**Proteome response of human JeKo-1 lymphoma cells to three days of co-culture with CD19 CAR-T cells (1 to 237 of 475)**

JeKo-1 mantle cell lymphoma cells carrying a non-targeting CRISPR activation guide were cultured for three days with CTL019 CAR-T cells, which are engineered T cells that recognise CD19 on B cells. They were compared with the same cells cultured without CAR-T cells. Activated CAR-T cells kill their targets and secrete interferon-γ, which switches on antigen presentation and antiviral programs in the surviving tumour cells.

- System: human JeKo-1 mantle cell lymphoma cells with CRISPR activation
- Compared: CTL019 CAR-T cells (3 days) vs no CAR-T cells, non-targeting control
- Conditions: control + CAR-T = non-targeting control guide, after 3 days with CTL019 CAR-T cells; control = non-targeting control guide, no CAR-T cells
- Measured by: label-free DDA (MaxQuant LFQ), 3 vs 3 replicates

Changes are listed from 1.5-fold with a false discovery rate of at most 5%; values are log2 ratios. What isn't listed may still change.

Of 5438 proteins tested, 244 were higher and 231 lower in “control + CAR-T” than in “control”.

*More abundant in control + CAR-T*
Gene,Protein id,Description,Log2 ratio,Consistent replicates
GBP1,P32455,Guanylate-binding protein 1,+9.2,3/3
NCF2,P19878,Neutrophil cytosol factor 2,+5.5,3/3
C4A,P0C0L4,Complement C4-A,+5.2,3/3
TAP1,Q03518,Antigen peptide transporter 1,+3.8,3/3
MVP,Q14764,Major vault protein,+3.7,3/3
CD38,P28907,ADP-ribosyl cyclase/cyclic ADP-ribose hydrolase 1,+3.5,3/3
TYMP,P19971,Thymidine phosphorylase,+3.4,3/3
NCF1/NCF1B/NCF1C,P14598,Neutrophil cytosol factor 1,+3.4,3/3
STAT1,P42224,Signal transducer and activator of transcription 1-alpha/beta,+3.2,3/3
FBXO6,Q9NRD1,F-box only protein 6,+2.9,3/3
WARS1,P23381,"Tryptophan--tRNA ligase, cytoplasmic",+2.8,3/3
OAS3,Q9Y6K5,2'-5'-oligoadenylate synthase 3,+2.7,3/3
TAP2,Q03519,Antigen peptide transporter 2,+2.6,3/3
CMPK2,Q5EBM0,"UMP-CMP kinase 2, mitochondrial",+2.4,3/3
SLC16A3,O15427,Monocarboxylate transporter 4,+2.4,3/3
TAPBP,O15533,Tapasin,+2.3,3/3
OASL,Q15646,2'-5'-oligoadenylate synthase-like protein,+2.3,3/3
LACTB,P83111,"Serine beta-lactamase-like protein LACTB, mitochondrial",+2.3,3/3
SETD7,Q8WTS6,Histone-lysine N-methyltransferase SETD7,+2.2,3/3
IRF7,Q92985,Interferon regulatory factor 7,+2.2,3/3
PARP4,Q9UKK3,Protein mono-ADP-ribosyltransferase PARP4,+2.2,3/3
ZFYVE16,Q7Z3T8,Zinc finger FYVE domain-containing protein 16,+2.1,3/3
LGALS9,O00182,Galectin-9,+2.0,3/3
ISG20,Q96AZ6,Interferon-stimulated gene 20 kDa protein,+2.0,3/3
P4HA1,P13674,Prolyl 4-hydroxylase subunit alpha-1,+1.9,3/3
SLFN5,Q08AF3,Schlafen family member 5,+1.9,3/3
TNFAIP8,O95379,Tumor necrosis factor alpha-induced protein 8,+1.9,3/3
SP140,Q13342,Nuclear body protein SP140,+1.9,3/3
DESI1,Q6ICB0,Desumoylating isopeptidase 1,+1.8,3/3
KDM3A,Q9Y4C1,Lysine-specific demethylase 3A,+1.8,3/3
UBE2L6,O14933,Ubiquitin/ISG15-conjugating enzyme E2 L6,+1.8,3/3
JUNB,P17275,Transcription factor JunB,+1.8,3/3
AIFM2,Q9BRQ8,Ferroptosis suppressor protein 1,+1.7,3/3
WDFY1,Q8IWB7,WD repeat and FYVE domain-containing protein 1,+1.7,3/3
ICAM1,P05362,Intercellular adhesion molecule 1,+1.7,3/3
SQOR,Q9Y6N5,"Sulfide:quinone oxidoreductase, mitochondrial",+1.7,3/3
HELZ2,Q9BYK8,3'-5' exoribonuclease HELZ2,+1.6,3/3
VPS13A,Q96RL7,Intermembrane lipid transfer protein VPS13A,+1.6,3/3
PARP14,Q460N5,Protein mono-ADP-ribosyltransferase PARP14,+1.6,3/3
RNF213,Q63HN8,E3 ubiquitin-protein ligase RNF213,+1.5,3/3
PNPLA2,Q96AD5,Patatin-like phospholipase domain-containing protein 2,+1.5,3/3
RIGI,O95786,Antiviral innate immune response receptor RIG-I,+1.5,3/3
PLOD3,O60568,Multifunctional procollagen lysine hydroxylase and glycosyltransferase LH3,+1.5,3/3
GTPBP2,Q9BX10,GTP-binding protein 2,+1.5,3/3
ACSL5,Q9ULC5,Long-chain-fatty-acid--CoA ligase 5,+1.5,3/3
USP18,Q9UMW8,Ubl carboxyl-terminal hydrolase 18,+1.5,3/3
NIBAN1,Q9BZQ8,Protein Niban 1,+1.5,3/3
BHLHA15,Q7RTS1,Class A basic helix-loop-helix protein 15,+1.4,3/3
IRF5,Q13568,Interferon regulatory factor 5,+1.4,3/3
CYB5R2,Q6BCY4,NADH-cytochrome b5 reductase 2,+1.4,3/3
BAG3,O95817,BAG family molecular chaperone regulator 3,+1.4,3/3
LAP3,P28838,Cytosol aminopeptidase,+1.4,3/3
GOLM1,Q8NBJ4,Golgi membrane protein 1,+1.4,3/3
GOLGA5,Q8TBA6,Golgin subfamily A member 5,+1.4,3/3
DHX58,Q96C10,ATP-dependent RNA helicase DHX58,+1.4,3/3
NEU1,Q99519,Sialidase-1,+1.4,3/3
NT5C3A,Q9H0P0,Cytosolic 5'-nucleotidase 3A,+1.3,3/3
HLA-A,P04439,"HLA class I histocompatibility antigen, A alpha chain",+1.3,3/3
SP100,P23497,Nuclear autoantigen Sp-100,+1.3,3/3
VMP1,Q96GC9,Vacuole membrane protein 1,+1.3,3/3
BLVRA,P53004,Biliverdin reductase A,+1.3,3/3
PDIA2,Q13087,Protein disulfide-isomerase A2,+1.3,3/3
TGFB1,P01137,Transforming growth factor beta-1 proprotein,+1.3,3/3
PARP9,Q8IXQ6,Protein mono-ADP-ribosyltransferase PARP9,+1.3,3/3
TMUB1,Q9BVT8,Transmembrane and ubiquitin-like domain-containing protein 1,+1.2,3/3
MFN1,Q8IWA4,Mitofusin-1,+1.2,3/3
IRF9,Q00978,Interferon regulatory factor 9,+1.2,3/3
PSMB10,P40306,Proteasome subunit beta type-10,+1.2,3/3
IFIT5,Q13325,Interferon-induced protein with tetratricopeptide repeats 5,+1.2,3/3
SQSTM1,Q13501,Sequestosome-1,+1.2,3/3
PDLIM5,Q96HC4,PDZ and LIM domain protein 5,+1.2,3/3
CISD1,Q9NZ45,CDGSH iron-sulfur domain-containing protein 1,+1.2,3/3
PSMB9,P28065,Proteasome subunit beta type-9,+1.2,3/3
XRN1,Q8IZH2,5'-3' exoribonuclease 1,+1.2,3/3
APOBEC3G,Q9HC16,DNA dC->dU-editing enzyme APOBEC-3G,+1.2,3/3
OAS2,P29728,2'-5'-oligoadenylate synthase 2,+1.2,3/3
LYSMD2,Q8IV50,LysM and putative peptidoglycan-binding domain-containing protein 2,+1.2,3/3
YRDC,Q86U90,Threonylcarbamoyl-AMP synthase,+1.1,3/3
LAMTOR4,Q0VGL1,Ragulator complex protein LAMTOR4,+1.1,3/3
ARMCX3,Q9UH62,Armadillo repeat-containing X-linked protein 3,+1.1,3/3
YPEL5,P62699,Protein yippee-like 5,+1.1,3/3
SELENOS,Q9BQE4,Selenoprotein S,+1.1,3/3
IFI35,P80217,Interferon-induced 35 kDa protein,+1.1,3/3
NAMPT,P43490,Nicotinamide phosphoribosyltransferase,+1.1,3/3
SNX8,Q9Y5X2,Sorting nexin-8,+1.1,3/3
TNRC6B,Q9UPQ9,Trinucleotide repeat-containing gene 6B protein,+1.1,3/3
PSME2,Q9UL46,Proteasome activator complex subunit 2,+1.1,3/3
RAB8B,Q92930,Ras-related protein Rab-8B,+1.1,3/3
TACC1,O75410,Transforming acidic coiled-coil-containing protein 1,+1.1,3/3
ERAP2,Q6P179,Endoplasmic reticulum aminopeptidase 2,+1.1,3/3
GPSM3,Q9Y4H4,G-protein-signaling modulator 3,+1.1,3/3
TMEM214,Q6NUQ4,Transmembrane protein 214,+1.1,3/3
CASP7,P55210,Caspase-7,+1.1,3/3
CISD2,Q8N5K1,CDGSH iron-sulfur domain-containing protein 2,+1.1,3/3
ALDOC,P09972,Fructose-bisphosphate aldolase C,+1.1,3/3
EHD4,Q9H223,EH domain-containing protein 4,+1.0,3/3
AHNAK,Q09666,Neuroblast differentiation-associated protein AHNAK,+1.0,3/3
ACSL1,P33121,Long-chain-fatty-acid--CoA ligase 1,+1.0,3/3
SELENOH,Q8IZQ5,Selenoprotein H,+1.0,3/3
NMI,Q13287,N-myc-interactor,+1.0,3/3
CD44,P16070,CD44 antigen,+1.0,3/3
STAT3,P40763,Signal transducer and activator of transcription 3,+1.0,3/3
FAM3C,Q92520,Protein FAM3C,+1.0,3/3
BAIAP2,Q9UQB8,BAR/IMD domain-containing adapter protein 2,+1.0,3/3
RCN1,Q15293,Reticulocalbin-1,+1.0,3/3
ARFGAP3,Q9NP61,ADP-ribosylation factor GTPase-activating protein 3,+1.0,3/3
ALG2,Q9H553,"Alpha-1,3/1,6-mannosyltransferase ALG2",+1.0,3/3
LIMA1,Q9UHB6,LIM domain and actin-binding protein 1,+1.0,3/3
SDCBP,O00560,Syntenin-1,+1.0,3/3
BET1L,Q9NYM9,BET1-like protein,+1.0,3/3
CTSD,P07339,Cathepsin D,+1.0,3/3
SLC25A22,Q9H936,Mitochondrial glutamate carrier 1,+0.9,3/3
BCL2L1,Q07817,Bcl-2-like protein 1,+0.9,3/3
PML,P29590,Protein PML,+0.9,3/3

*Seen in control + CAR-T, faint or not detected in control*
Gene,Accession,Protein name,Replicates detected
TRAF1,Q13077,TNF receptor-associated factor 1,3/3
GBP4,Q96PP9,Guanylate-binding protein 4,3/3
APOL2,Q9BQE5,Apolipoprotein L2,3/3
CTTN,Q14247,Src substrate cortactin,3/3
CRELD2,Q6UXH1,Protein disulfide isomerase CRELD2,3/3
DDX60,Q8IY21,Probable ATP-dependent RNA helicase DDX60,3/3
ITPR1,Q14643,"Inositol 1,4,5-trisphosphate-gated calcium channel ITPR1",3/3
IRF1,P10914,Interferon regulatory factor 1,3/3

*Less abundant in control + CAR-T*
Symbol,Protein id,Description,Log2 ratio,Consistent replicates
H2AC6,Q93077,Histone H2A type 1-C,-4.3,3/3
UHRF1,Q96T88,E3 ubiquitin-protein ligase UHRF1,-3.9,3/3
RRM1,P23921,Ribonucleoside-diphosphate reductase large subunit,-3.0,3/3
DTX1,Q86Y01,E3 ubiquitin-protein ligase DTX1,-2.9,2/2
PNMA2,Q9UL42,Paraneoplastic antigen Ma2,-2.7,3/3
B3GAT3,O94766,Galactosylgalactosylxylosylprotein 3-beta-glucuronosyltransferase 3,-2.6,3/3
CD72,P21854,B-cell differentiation antigen CD72,-2.5,3/3
CHEK1,O14757,Serine/threonine-protein kinase Chk1,-2.5,3/3
TYMS,P04818,Thymidylate synthase,-2.4,3/3
SERF2,P84101,Small EDRK-rich factor 2,-2.4,3/3
ZBTB11,O95625,Zinc finger and BTB domain-containing protein 11,-2.3,3/3
TK1,P04183,"Thymidine kinase, cytosolic",-2.3,3/3
CD79A,P11912,B-cell antigen receptor complex-associated protein alpha chain,-2.1,3/3
FAR1,Q8WVX9,Fatty acyl-CoA reductase 1,-2.1,3/3
CCNA2,P20248,Cyclin-A2,-2.0,3/3
CUEDC2,Q9H467,CUE domain-containing protein 2,-2.0,2/2
TCF3,P15923,Transcription factor E2-alpha,-2.0,3/3
CD79B,P40259,B-cell antigen receptor complex-associated protein beta chain,-2.0,3/3
MT-ND4,P03905,NADH-ubiquinone oxidoreductase chain 4,-1.9,2/2
KLHL14,Q9P2G3,Kelch-like protein 14,-1.9,3/3
EBF1/EBF3,Q9UH73,Transcription factor COE1,-1.8,2/2
PDCD4,Q53EL6,Programmed cell death protein 4,-1.8,3/3
UBE2T,Q9NPD8,Ubiquitin-conjugating enzyme E2 T,-1.8,3/3
WEE1,P30291,Wee1-like protein kinase,-1.7,3/3
TCF25,Q9BQ70,Ribosome quality control complex subunit TCF25,-1.7,3/3
FADS2,O95864,Acyl-CoA 6-desaturase,-1.7,3/3
MMS22L,Q6ZRQ5,Protein MMS22-like,-1.7,2/2
CD99,P14209,CD99 antigen,-1.6,3/3
PIK3AP1,Q6ZUJ8,Phosphoinositide 3-kinase adapter protein 1,-1.6,3/3
KIFC1,Q9BW19,Kinesin-like protein KIFC1,-1.6,3/3
ASF1B,Q9NVP2,Histone chaperone ASF1B,-1.6,3/3
CCNB1,P14635,G2/mitotic-specific cyclin-B1,-1.6,3/3
ZNF706,Q9Y5V0,Zinc finger protein 706,-1.6,3/3
EIF4EBP2,Q13542,Eukaryotic translation initiation factor 4E-binding protein 2,-1.6,3/3
CEP55,Q53EZ4,Centrosomal protein of 55 kDa,-1.5,3/3
RALGPS2,Q86X27,Ras-specific guanine nucleotide-releasing factor RalGPS2,-1.5,3/3
GIGYF1,O75420,GRB10-interacting GYF protein 1,-1.5,2/2
ZNF195,O14628,Zinc finger protein 195,-1.5,3/3
M0QYT0,M0QYT0,RRM domain-containing protein,-1.5,3/3
TDRD7,Q8NHU6,Tudor domain-containing protein 7,-1.4,3/3
SLC38A1,Q9H2H9,Sodium-coupled neutral amino acid symporter 1,-1.4,3/3
PHACTR4,Q8IZ21,Phosphatase and actin regulator 4,-1.4,3/3
CSRP2,Q16527,Cysteine and glycine-rich protein 2,-1.4,3/3
IMPA2,O14732,Inositol monophosphatase 2,-1.4,3/3
RIPOR1,Q6ZS17,Rho family-interacting cell polarization regulator 1,-1.4,3/3
RASSF6,Q6ZTQ3,Ras association domain-containing protein 6,-1.4,3/3
NUSAP1,Q9BXS6,Nucleolar and spindle-associated protein 1,-1.4,3/3
FCHO1,O14526,F-BAR domain only protein 1,-1.4,3/3
RRM2,P31350,Ribonucleoside-diphosphate reductase subunit M2,-1.3,3/3
LDB3,O75112,LIM domain-binding protein 3,-1.3,3/3
CEP131,Q9UPN4,Centrosomal protein of 131 kDa,-1.3,3/3
PDE3B,Q13370,"cGMP-inhibited 3',5'-cyclic phosphodiesterase 3B",-1.3,2/2
PRAME,P78395,Melanoma antigen preferentially expressed in tumors,-1.3,3/3
STMN1,P16949,Stathmin,-1.3,3/3
POU2AF1,Q16633,POU domain class 2-associating factor 1,-1.3,3/3
MIS18A,Q9NYP9,Protein Mis18-alpha,-1.3,3/3
SLC39A10,Q9ULF5,Zinc transporter ZIP10,-1.3,3/3
TLR9,Q9NR96,Toll-like receptor 9,-1.3,3/3
ICAM2,P13598,Intercellular adhesion molecule 2,-1.3,3/3
IFIT1,P09914,Antiviral innate immune response effector IFIT1,-1.2,3/3
MAP3K1,Q13233,Mitogen-activated protein kinase kinase kinase 1,-1.2,3/3
EEF2K,O00418,Eukaryotic elongation factor 2 kinase,-1.2,3/3
OCIAD2,Q56VL3,OCIA domain-containing protein 2,-1.2,3/3
CRIP1,P50238,Cysteine-rich protein 1,-1.2,3/3
TMT1A,Q9H8H3,Thiol S-methyltransferase TMT1A,-1.2,3/3
APBB1IP,Q7Z5R6,Amyloid beta A4 precursor protein-binding family B member 1-interacting protein,-1.2,3/3
PLD4,Q96BZ4,5'-3' exonuclease PLD4,-1.2,3/3
SLC1A4,P43007,Neutral amino acid transporter A,-1.2,3/3
HECTD1,Q9ULT8,E3 ubiquitin-protein ligase HECTD1,-1.2,3/3
SCD,O00767,Stearoyl-CoA desaturase,-1.1,3/3
IGHD,P01880,Immunoglobulin heavy constant delta,-1.1,3/3
HJURP,Q8NCD3,Holliday junction recognition protein,-1.1,3/3
FAIM,Q9NVQ4,Fas apoptotic inhibitory molecule 1,-1.1,3/3
NUF2,Q9BZD4,Kinetochore protein Nuf2,-1.1,3/3
WDR76,Q9H967,WD repeat-containing protein 76,-1.1,3/3
RCSD1,Q6JBY9,CapZ-interacting protein,-1.1,3/3
KIF22,Q14807,Kinesin-like protein KIF22,-1.1,3/3
PSMB5,P28074,Proteasome subunit beta type-5,-1.1,3/3
HLTF,Q14527,Helicase-like transcription factor,-1.1,2/2
ZHX2,Q9Y6X8,Zinc fingers and homeoboxes protein 2,-1.1,3/3
ST14,Q9Y5Y6,Suppressor of tumorigenicity 14 protein,-1.1,3/3
OSBPL2,Q9H1P3,Oxysterol-binding protein-related protein 2,-1.1,3/3
HIP1,O00291,Huntingtin-interacting protein 1,-1.1,3/3
RAD51,Q06609,DNA repair protein RAD51 homolog 1,-1.1,3/3
TPX2,Q9ULW0,Targeting protein for Xklp2,-1.1,3/3
DAGLB,Q8NCG7,Diacylglycerol lipase-beta,-1.1,3/3
ARL14EP,Q8N8R7,ARL14 effector protein,-1.1,3/3
AURKB,Q96GD4,Aurora kinase B,-1.1,3/3
ATG2B,Q96BY7,Autophagy-related protein 2 homolog B,-1.1,3/3
PEG10,Q86TG7,Retrotransposon-derived protein PEG10,-1.1,3/3
NIBAN3,Q86XR2,Protein Niban 3,-1.0,3/3
SAP30,O75446,Histone deacetylase complex subunit SAP30,-1.0,3/3
GPM6A,P51674,Neuronal membrane glycoprotein M6-a,-1.0,3/3
SPC25,Q9HBM1,Kinetochore protein Spc25,-1.0,3/3
ARHGDIB,P52566,Rho GDP-dissociation inhibitor 2,-1.0,3/3
CASP2,P42575,Caspase-2,-1.0,3/3
CD63,P08962,CD63 antigen,-1.0,3/3
GM2A,P17900,Ganglioside GM2 activator,-1.0,3/3
MARCKSL1,P49006,MARCKS-related protein,-1.0,3/3
CLIP2,Q9UDT6,CAP-Gly domain-containing linker protein 2,-1.0,3/3
CAB39L,Q9H9S4,Calcium-binding protein 39-like,-1.0,3/3
CCNB2,O95067,G2/mitotic-specific cyclin-B2,-1.0,3/3
FDFT1,P37268,Squalene synthase,-1.0,3/3
RIPOR2,Q9Y4F9,Rho family-interacting cell polarization regulator 2,-1.0,3/3
PIK3C2B,O00750,Phosphatidylinositol 4-phosphate 3-kinase C2 domain-containing subunit beta,-1.0,3/3
ENDOG,Q14249,"Endonuclease G, mitochondrial",-1.0,3/3
HELLS,Q9NRZ9,Lymphoid-specific helicase,-1.0,3/3
SIT1,Q9Y3P8,Signaling threshold-regulating transmembrane adapter 1,-1.0,3/3
TCF4,P15884,Transcription factor 4,-1.0,3/3
CHMP2A,O43633,Charged multivesicular body protein 2a,-1.0,3/3
PLK1,P53350,Serine/threonine-protein kinase PLK1,-0.9,3/3
FPGS,Q05932,"Folylpolyglutamate synthase, mitochondrial",-0.9,3/3
TP63,Q9H3D4,Tumor protein 63,-0.9,3/3
UBL5,Q9BZL1,Ubiquitin-like protein 5,-0.9,3/3
MEF2D,Q14814,Myocyte-specific enhancer factor 2D,-0.9,3/3

Interferon-γ targets dominate the increases, including GBP1, STAT1, IRF1, TAP1, TAP2, tapasin, WARS1 and the oxidase subunits NCF1 and NCF2. Falls in UHRF1, TYMS, TK1, RRM1, CHEK1 and cyclin A2 point to slowed proliferation, and B-cell receptor components CD79A and CD79B are also lower. The cultures may still contain some CAR-T cells, so proteins found only after co-culture could partly come from them.